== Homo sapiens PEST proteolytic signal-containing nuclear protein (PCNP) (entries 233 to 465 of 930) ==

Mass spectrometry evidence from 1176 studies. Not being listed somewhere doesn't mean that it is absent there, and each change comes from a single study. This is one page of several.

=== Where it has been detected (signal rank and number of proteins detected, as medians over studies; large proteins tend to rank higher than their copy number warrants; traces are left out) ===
stem cell-derived cerebral organoids: #1200 of 5600 (1 study)
brain endothelial cells: #1500 of 8500 (1 study)
intestine: #780 of 2200 (1 study)
Huh7 cells: #1400 of 7300 (10 studies, middle half 1100 to 1600)
JeKo-1 cells: #1300 of 5500 (1 study)
activated CD4+ T cells: #990 of 3400 (1 study)
MDA-MB-436 cells: #680 of 1600 (1 study)
A549 cells: #1300 of 6200 (29 studies, middle half 900 to 1800)
bronchoalveolar lavage fluid (Homo sapiens with Severe acute respiratory syndrome coronavirus 2): #460 of 720 (1 study)
lung: #1200 of 4700 (7 studies, 730 to 2600)
RD cells: #1500 of 7700 (2 studies, 820 to 2200)
UT-7 cells: #1300 of 5900 (1 study)
SUP-T1 cells: #890 of 2700 (2 studies, 530 to 1200)
LM2 cells: #1500 of 7400 (1 study)
monocytes: #940 of 3000 (3 studies, 640 to 1000)
T-REx-293 cells: #1400 of 7100 (2 studies, 1100 to 1800)
bronchial epithelial cells (Homo sapiens with Severe acute respiratory syndrome-related coronavirus): #1300 of 5400 (1 study)
epithelial cells: #930 of 2900 (1 study)
MNT-1 cells: #1300 of 5800 (2 studies, 970 to 1700)
MCF7-TR cells: #630 of 1300 (1 study)
skin tumor: #1400 of 6500 (1 study)
nasal mucosa: #1100 of 4000 (1 study)
Hs68 cells: #600 of 1200 (1 study)
GP2d cells: #1400 of 6200 (1 study)
neuroepithelial stem cells: #1000 of 3200 (1 study)
pancreatic stellate cells: #570 of 1000 (1 study)
cholangiocytes: #1500 of 7500 (1 study)
SK-MEL-28 cells: #1500 of 7000 (2 studies, 1100 to 1900)
NALM-6 cells: #1600 of 8100 (1 study)
HSB-2 cells: #1000 of 3300 (1 study)
T24 cells: #1200 of 4400 (4 studies, 660 to 2200)
Caco-2 cells (Homo sapiens with Severe acute respiratory syndrome coronavirus 2): #1300 of 5100 (4 studies, 1100 to 2400)
bronchial epithelial cells (Homo sapiens with Severe acute respiratory syndrome coronavirus 2): #1300 of 5400 (1 study)
thymus: #1000 of 3100 (1 study)
gastric cancer cell lines: #1600 of 7500 (1 study)
SNU-387 cells: #1400 of 6300 (2 studies, 970 to 1900)
dermal fibroblasts: #1400 of 5700 (8 studies, middle half 1200 to 1800)
DU145 cells: #1400 of 6200 (2 studies, 1100 to 1700)
MDA-MB-231 cells: #1200 of 4300 (38 studies, middle half 880 to 1800)
kidney endothelial cells: #1700 of 8500 (1 study)
umbilical vein endothelial cells: #1200 of 4100 (6 studies, 770 to 2700)
SK-N-SH cells (Homo sapiens with West Nile virus): #1000 of 3200 (1 study)
spleen: #1000 of 3200 (1 study)
iPSC-derived myoblasts: #1400 of 5700 (1 study)
cultured cancer cells: #1700 of 8300 (1 study)
cultured breast cell line: #1500 of 6900 (1 study)
MIA PaCa-2 cells: #1300 of 5200 (12 studies, middle half 1100 to 1600)
SW480 cells: #1500 of 6700 (8 studies, middle half 1200 to 2100)
HFFF-TERT fibroblasts: #1500 of 6900 (2 studies)
IMR-90 cells: #1600 of 7500 (1 study)
fibroblasts (Homo sapiens with human cytomegalovirus): #1500 of 6600 (1 study)
metastatic pancreatic ductal adenocarcinoma tumor: #1500 of 7000 (1 study)
SK-N-SH cells: #1100 of 3300 (1 study)
HCA2 fibroblasts: #820 of 2000 (1 study)
U251 cells: #1400 of 5400 (3 studies, 1300 to 1600)
P12-ICHIKAWA cells: #1100 of 3300 (1 study)
endothelial colony forming cells: #1700 of 8300 (1 study)
HMC3 cells: #1700 of 8100 (2 studies)
Huh-7 Lunet cells: #970 of 2700 (1 study)
OV81.2 cells: #1600 of 7200 (1 study)
liver endothelial cells: #1700 of 8400 (1 study)
bone marrow plasma cells: #1300 of 4900 (2 studies, 1100 to 1600)
SiHa cells (Homo sapiens with Human papillomavirus type 16): #1200 of 3900 (1 study)
HFFF-TERT fibroblasts (Homo sapiens with Vaccinia virus): #1600 of 6900 (2 studies, 1500 to 1600)
Ramos cells: #1300 of 4500 (5 studies, 800 to 1600)
coronary artery endothelial cells: #1300 of 4700 (3 studies, 530 to 1700)
NCI-H1975 cells: #1400 of 5500 (2 studies, 900 to 1900)
NT2-D1 cells: #1300 of 4800 (1 study)
brain microvascular endothelial cells: #1300 of 4900 (5 studies, 1200 to 1600)
Kasumi-1 cells: #1300 of 4500 (3 studies, 710 to 1400)
aortic endothelial cells: #1500 of 6100 (2 studies, 1300 to 1800)
Calu-3 cells (Homo sapiens with Severe acute respiratory syndrome coronavirus 2): #1700 of 7400 (3 studies, 1300 to 2100)
AC16 cells: #1600 of 6500 (2 studies, 1100 to 2000)
LNCaP cells: #1400 of 5000 (8 studies, middle half 1100 to 1600)
CD8+ T cell clones: #1000 of 2800 (1 study)
N/TERT keratinocytes: #1300 of 4700 (1 study)
esophagus: #1300 of 4600 (4 studies, 910 to 3000)
HL-60 cells: #1500 of 5700 (3 studies, 1000 to 2000)
H1299 cells: #1700 of 7300 (3 studies, 1100 to 2100)
iPSC-derived cardiomyocytes: #1500 of 6000 (5 studies, 830 to 3000)
SK-N-SH cells (Homo sapiens with Japanese encephalitis virus): #1100 of 3200 (1 study)
testicular peritubular cells: #990 of 2600 (2 studies, 680 to 1300)
HepG2 cells: #1500 of 6300 (18 studies, middle half 1300 to 2100)
lung endothelial cells: #1800 of 8500 (1 study)
HCT116 cells: #1400 of 5300 (33 studies, middle half 1200 to 1800)
RPTEC/TERT1 cells: #1100 of 3300 (2 studies, 1100 to 1200)
LOUCY cells: #1200 of 3600 (1 study)
WM239A cells: #1700 of 7200 (1 study)
cerebral organoids: #1400 of 5400 (9 studies, middle half 1400 to 1600)
PL45 cells: #980 of 2500 (1 study)
carotid artery: #910 of 2200 (1 study)
HFF-1 cells: #1300 of 4700 (4 studies, 860 to 1800)
Panc 10.05 cells: #1500 of 5500 (1 study)
A431 cells: #1500 of 6200 (4 studies, 600 to 3200)
MOLT-16 cells: #1100 of 3400 (1 study)
CD4+ CAR-T cells: #1400 of 5100 (1 study)
LUHMES cells: #1400 of 4700 (2 studies, 1200 to 1500)
breast: #1500 of 5900 (1 study)
dermal lymphatic endothelial cells: #1400 of 4600 (1 study)
CD8+ CAR-T cells: #1600 of 6400 (1 study)
tumor interstitial fluid: #950 of 2200 (1 study)
blastocyst: #1500 of 5800 (1 study)
synovial fibroblasts: #1300 of 4100 (2 studies, 370 to 2200)
bone marrow mesenchymal progenitor cells: #1200 of 3500 (1 study)
neuroblastoma cells: #800 of 1600 (3 studies, 450 to 1000)
Calu-3 cells: #1700 of 7400 (2 studies, 1300 to 2200)
skin-derived mast cells: #1300 of 4100 (1 study)
Huh1 cells: #1500 of 5900 (2 studies, 860 to 2200)
DLD-1 cells: #1200 of 3800 (9 studies, middle half 1000 to 1400)
lymphoblastoid cells: #1200 of 3600 (2 studies, 1100 to 1400)
iPS cells: #1200 of 3400 (5 studies, 560 to 1500)
ovarian tumor: #1700 of 7300 (3 studies, 1200 to 1800)
CD8+ T cells: #1000 of 2600 (3 studies, 820 to 1500)
SK-N-BE(2) cells (Homo sapiens with Human alphaherpesvirus 3): #1500 of 5600 (1 study)
memory T cells: #1500 of 5500 (1 study)
frontal lobe: #1100 of 3000 (1 study)
HPAC cells: #1000 of 2400 (3 studies, 970 to 1300)
stem cell-derived islets: #1400 of 4700 (1 study)
iPSC-derived neural cells: #1900 of 8300 (1 study)
HPB-ALL cells: #1200 of 3200 (1 study)
CCRF-CEM cells: #1200 of 3600 (1 study)
pancreatic islets: #1400 of 4700 (3 studies, 1000 to 2600)
peripheral blood leukocytes: #1300 of 4100 (1 study)
glioma stem cells: #1900 of 8500 (2 studies, 930 to 2900)
H4 neuroglioma cells: #1200 of 3500 (1 study)
medulloblastoma: #1800 of 7700 (2 studies, 1600 to 2000)
bronchial epithelial cells: #1300 of 3700 (3 studies, 550 to 2400)
BT-549 cells: #1600 of 5900 (4 studies, 1100 to 2300)
MDA-MB-231-LM2 cells: #1500 of 5600 (1 study)
OVSAHO cells: #1500 of 5000 (1 study)
renal proximal tubular epithelial cells (Homo sapiens with BK polyomavirus): #1800 of 7500 (1 study)
A431/CCKBR cells: #1200 of 3500 (1 study)
HT-1080 cells: #1500 of 5000 (5 studies, 360 to 1600)
OKF6/TERT1 cells: #1400 of 4100 (1 study)
renal proximal tubular epithelial cells: #1800 of 7500 (1 study)
A549 cells (Homo sapiens with Simian adenovirus Y25 with Severe acute respiratory syndrome coronavirus 2): #1700 of 6400 (1 study)
retinal pigment epithelium: #1800 of 7100 (1 study)
reticulocytes: #720 of 1200 (1 study)
glioblastoma cells: #1700 of 6800 (4 studies, 1700 to 2400)
MDA-MB-415 cells: #1400 of 4000 (1 study)
NB4 cells: #1500 of 4900 (2 studies, 770 to 2200)
DKFZ-BT40 cells: #1600 of 5600 (1 study)
LM3 cells: #1600 of 5300 (1 study)
OMM2.3 cells: #1200 of 3300 (1 study)
H226 cells: #1200 of 3100 (1 study)
hepatocyte-like cells: #1200 of 3300 (1 study)
trophoblast stem cells: #1600 of 5200 (2 studies, 950 to 2200)
pancreatic duct-like organoids: #1600 of 5200 (2 studies, 1100 to 2100)
THP-1 macrophages: #1500 of 4800 (9 studies, middle half 1100 to 1600)
KARPAS-45 cells: #1300 of 3400 (1 study)
SGBS preadipocytes: #1100 of 2600 (1 study)
exocrine pancreas: #1700 of 5800 (2 studies, 1600 to 1700)
HCC1937 cells: #1400 of 4100 (1 study)
cardiac endothelial cells: #2000 of 8400 (1 study)
myoblasts (Homo sapiens with Zika virus): #1300 of 3300 (1 study)
MEL202 R625G-DEG cells: #2000 of 7900 (1 study)
WM-266-4 cells: #1100 of 2500 (1 study)
blood outgrowth endothelial cells: #2000 of 8300 (1 study)
cortical plate: #1100 of 2600 (1 study)
SUIT-2.028 cells: #920 of 1700 (1 study)
brainstem organoids: #1200 of 3000 (1 study)
T47D cells: #1700 of 5600 (5 studies, 1400 to 2400)
olfactory neuroepithelial cells: #1200 of 2900 (1 study)
MCF10A cells: #1300 of 3400 (11 studies, middle half 1100 to 1600)
monocyte-derived mature dendritic cells (Homo sapiens with Human alphaherpesvirus 1): #1400 of 3900 (1 study)
A549 cells (Homo sapiens with Severe acute respiratory syndrome coronavirus 2): #1500 of 4500 (3 studies, 1100 to 1800)
NCM460 cells: #820 of 1300 (1 study)
HUVEC-CS cells: #1700 of 5900 (1 study)
HPDE cells: #1100 of 2500 (1 study)
monocyte-derived mature dendritic cells (Homo sapiens with Human alphaherpesvirus 2): #1400 of 3900 (1 study)
COR-L24 cells: #2100 of 8500 (1 study)
meibomian gland carcinoma cells: #1400 of 3800 (1 study)
foreskin fibroblasts: #1600 of 4900 (2 studies, 1300 to 1900)
keratinocytes: #1400 of 4000 (5 studies, 1000 to 1800)
colorectal adenoma: #1600 of 5200 (2 studies, 1500 to 1800)
A549 cells (Homo sapiens with Human adenovirus C serotype 5): #1700 of 5600 (1 study)
medulloblastoma tumor: #2100 of 8300 (1 study)
TT cells: #2100 of 8100 (1 study)
LS180 cells: #2400 of 11000 (1 study)
urothelial cells: #2000 of 7500 (1 study)
BT-20 cells: #1800 of 6000 (2 studies, 1400 to 2200)
fibroblasts (Homo sapiens with Murine respirovirus): #2000 of 7300 (1 study)
ACH-3P cells: #1200 of 2600 (1 study)
SaOS-2 cells: #1700 of 5400 (2 studies, 660 to 2700)
regulatory T cells: #1300 of 3100 (1 study)
LNCaP-abl cells: #1000 of 1900 (1 study)
pancreatic ductal adenocarcinoma xenograft (Homo sapiens with Mus musculus): #1200 of 2800 (1 study)
pancreatic cancer cells: #1800 of 6300 (3 studies, 230 to 2300)
C-28/I2 cells: #1400 of 3800 (1 study)
urothelial cells (Homo sapiens with BK polyomavirus): #2000 of 7500 (1 study)
MKN45 cells: #1200 of 2400 (1 study)
honeycomb cyst airway: #1400 of 3500 (1 study)
A549 cells (Homo sapiens with Influenza A virus): #2000 of 7100 (4 studies, 790 to 2200)
low-grade serous ovarian carcinoma cell lines: #1700 of 5500 (1 study)
naive pluripotent stem cells: #1500 of 4300 (1 study)
IMR-32 cells: #1300 of 3200 (1 study)
HEK293T cells (Homo sapiens with Severe acute respiratory syndrome coronavirus 2): #1700 of 5200 (1 study)
dermal microvascular endothelial cells: #1900 of 6700 (2 studies, 1000 to 2900)
CD3+ T cells: #1300 of 3100 (1 study)
HFF-1 cells (Homo sapiens with Monkeypox virus): #1300 of 3000 (1 study)
BEAS-2B cells: #1200 of 2500 (1 study)
dorsolateral prefrontal cortex: #1300 of 2800 (1 study)
pancreatic cancer cell lines: #1400 of 3500 (1 study)
monocyte-derived mature dendritic cells: #1500 of 3900 (1 study)
MCF-7 cells: #1600 of 4600 (30 studies, middle half 1300 to 2100)
pancreatic tumor: #2200 of 8200 (2 studies, 540 to 3800)
adrenal gland: #2000 of 6900 (2 studies, 1500 to 2500)
THP-1 cells (Homo sapiens with Mycobacterium marinum): #1300 of 3100 (1 study)
cardiac fibroblasts: #1500 of 3900 (1 study)
differentiated neurons: #1400 of 3200 (1 study)
A549 cells (Homo sapiens with Influenza B virus): #1700 of 5300 (1 study)
myoblasts: #1200 of 2700 (2 studies, 1200 to 1300)
fibroblasts: #2000 of 6800 (5 studies, 1600 to 3300)
KGN cells: #1500 of 4100 (3 studies, 1400 to 2200)
pericytes: #1900 of 6500 (1 study)
SK-BR-3 cells: #1800 of 5600 (3 studies, 500 to 1900)
iPSC-derived neurons: #2000 of 6800 (6 studies, 550 to 2900)
articular chondrocytes: #2100 of 7200 (1 study)
NCI-H929 cells: #2200 of 8500 (1 study)
pancreatic β-like cell spheroids: #1200 of 2400 (1 study)
colon organoids: #1400 of 3300 (3 studies, 390 to 2200)
A-498 cells: #1800 of 5300 (2 studies)
MelJuSo cells: #1700 of 5000 (2 studies)
HFFF2 cells: #2000 of 6700 (1 study)
conventional CD4+ T cells: #1300 of 3000 (1 study)
cortical organoids: #1700 of 4900 (4 studies, 770 to 2500)
PEER cells: #1400 of 3400 (1 study)
oral squamous cell carcinoma: #1700 of 4600 (1 study)
Caki-2 cells: #1100 of 2100 (2 studies, 510 to 1700)
HGEK-16 gingival keratinocytes (Homo sapiens with Aggregatibacter aphrophilus): #1400 of 3300 (1 study)
SUIT-2 cells: #1200 of 2300 (2 studies, 1000 to 1300)
Burkitt lymphoma tumor: #1700 of 4900 (1 study)
HK-2 cells: #1700 of 4600 (2 studies, 1300 to 2100)